**2-Thiocytidine**

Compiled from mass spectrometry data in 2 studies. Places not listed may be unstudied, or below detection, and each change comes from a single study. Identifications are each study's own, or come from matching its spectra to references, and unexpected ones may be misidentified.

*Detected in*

• esophagus (Homo sapiens): 1 study
• cultured cells (Methanococcus maripaludis): 1 study
• cultured cells (Thermococcus kodakarensis): 1 study
• cultured cells (Thermococcus sp. AM4): 1 study

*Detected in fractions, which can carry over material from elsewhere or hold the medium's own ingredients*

• cultured cells, mRNA-enriched RNA (Thermococcus sp. AM4): 1 study